## Rhodotorula toruloides RHTO_05796 Molecular chaperone DnaK [M7X4F3]

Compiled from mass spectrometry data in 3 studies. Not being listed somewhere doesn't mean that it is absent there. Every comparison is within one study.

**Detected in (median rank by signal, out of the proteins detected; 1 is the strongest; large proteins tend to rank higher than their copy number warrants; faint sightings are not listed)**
  cultured cells	no. 57 of 2800 (3 studies, 27 to 60)

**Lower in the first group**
  Rhodotorula toruloides CBS 14 cells grown in batch bioreactor cultures under nitrogen limitation | xylose vs glucose as sole carbon source | 1.8x (n=3)
  Rhodotorula toruloides cells grown on xylose in batch bioreactors | 120 h stationary phase vs 48 h exponential phase | 1.6x (n=3)